# Pyrin domain-containing protein 1 (PYDC1) in Homo sapiens

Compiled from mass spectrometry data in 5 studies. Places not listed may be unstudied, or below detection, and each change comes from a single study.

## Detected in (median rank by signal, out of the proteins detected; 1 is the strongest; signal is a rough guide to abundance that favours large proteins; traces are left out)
* epidermis of skin equivalent	rank 1400 of 3700 (1 study)
* skin organoid epidermis	rank 3000 of 7100 (1 study)
* organotypic epidermis	rank 3300 of 6700 (1 study)
* Merkel cell carcinoma xenograft tumor (Homo sapiens with Mus musculus)	rank 4700 of 11000 (1 study)
* mammary xenograft tumor (Homo sapiens with Mus musculus)	rank 5400 of 8300 (1 study)